Title: Mus musculus Sharpin Sharpin

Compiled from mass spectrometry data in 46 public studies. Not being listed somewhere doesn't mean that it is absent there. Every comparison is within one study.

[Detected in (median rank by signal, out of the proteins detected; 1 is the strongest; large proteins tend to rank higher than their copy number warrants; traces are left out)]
colon epithelial cells	#3900 of 7700 (1 study)
bone marrow inflammatory monocytes	#3700 of 6700 (1 study)
CD4+ T cells	#3800 of 7100 (5 studies, 3600 to 5000)
brain	#4600 of 9900 (1 study)
peritoneal macrophages	#3900 of 6800 (1 study)
mini-oocytes	#3700 of 6000 (1 study)
dentate gyrus	#3300 of 4700 (1 study)
cytotoxic T cells	#4000 of 6700 (2 studies, 3300 to 4700)
liver sinusoidal endothelial cells	#4000 of 6500 (1 study)
microglia	#4100 of 6500 (2 studies, 3600 to 4500)
CD8+ T cells	#4200 of 6800 (8 studies, middle half 3900 to 4500)
B cells	#4400 of 7000 (2 studies, 4200 to 4600)
Th2 cells	#4500 of 7100 (1 study)
lung	#5300 of 9700 (1 study)
activated B cells	#4800 of 7800 (2 studies, 4700 to 4900)
bone marrow-derived macrophages	#4700 of 7200 (2 studies, 4400 to 5000)
T cells	#4800 of 7400 (1 study)
spleen	#5100 of 8300 (3 studies, 4900 to 6000)
cultured microglia	#4700 of 7000 (1 study)
IMG microglial cells	#5000 of 7300 (1 study)
spinal cord macrophages	#5600 of 8400 (1 study)
cortical neurons	#5700 of 8600 (1 study)
kidney	#6500 of 11000 (1 study)

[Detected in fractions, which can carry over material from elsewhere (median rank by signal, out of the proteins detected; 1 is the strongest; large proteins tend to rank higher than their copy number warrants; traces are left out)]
gonadal white adipocytes, culture medium	#1200 of 6900 (1 study)

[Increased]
LPS (24 h) vs untreated, in MARCKS knockout cells — immortalized mouse macrophages with CRISPR MARCKS knockout — 1.8x (n=3)
C26 tumour-bearing cachexia vs PBS control, both vehicle-treated — liver of adult male CD2F1 mice — quantified only in cachexia vehicle (n=4)
tirapazamine-resistant subline (kept in 5 µM tirapazamine) vs parental line — mouse MH22a hepatoma cells — 1.4x (n=3)
4F mini-oocytes (day 21) vs in vivo fully grown oocytes — oocyte-like cells (mini-oocytes) induced in culture from mouse embryonic stem cells vs fully grown oocytes collected from ovaries of mice — 2.6x (n=3)
8F mini-oocytes (day 21) vs in vivo fully grown oocytes — oocyte-like cells (mini-oocytes) induced in culture from mouse embryonic stem cells vs fully grown oocytes collected from ovaries of mice — 2.4x (n=3)

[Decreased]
activated vs naive — primary B cells from mouse lymph nodes — 7.6x (n=3)
LPS and IL-4 (24 h) vs naive — CD19+ B cells sorted from lymph nodes of adult C57BL/6 mice — 1.7x (n=3)
anti-CD40 (40 h) vs naive — B cells purified from lymph nodes of adult C57BL/6 mice — 3.8x (n=3)
anti-CD40 + IL-4 (40 h) vs naive — B cells purified from lymph nodes of adult C57BL/6 mice — 4.3x (n=3)
anti-IgM (40 h) vs naive — B cells purified from lymph nodes of adult C57BL/6 mice — 4.1x (n=3)
anti-IgM + anti-CD40 (40 h) vs naive — B cells purified from lymph nodes of adult C57BL/6 mice — 4.3x (n=3); this study has 2 more such comparisons
CD3/CD28 stimulation for 48 h vs not stimulated, Foxk1 knockout — CD8+ T cells from wild-type mice — 1.7x (n=4)
wild-type C. rodentium-attached cells (6 dpi) vs uninfected — EpCAM+ colonic epithelial cells sorted from distal colon of C57BL/6 mice — 1.8x (n=3)
CRM12 C. rodentium-attached cells (6 dpi) vs uninfected — EpCAM+ colonic epithelial cells sorted from distal colon of C57BL/6 mice — 1.7x (n=3)
early pachytene vs zygotene spermatocytes — sorted male germ cells from mouse testis — 3.9x (n=3)

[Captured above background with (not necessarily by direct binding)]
IL-17 stimulation (15 min) vs post-lysis control, TBK1/IKKε double knockout cells — IL-17 receptor complex pull-downs from mouse ST2 cells — quantified only in DKO stimulated (n=2)

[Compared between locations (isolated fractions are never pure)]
kidney vs brain — Mus musculus — 1.5x lower (n=2)
pDC vs cDC2 — Mus musculus — 2.7x higher (n=4)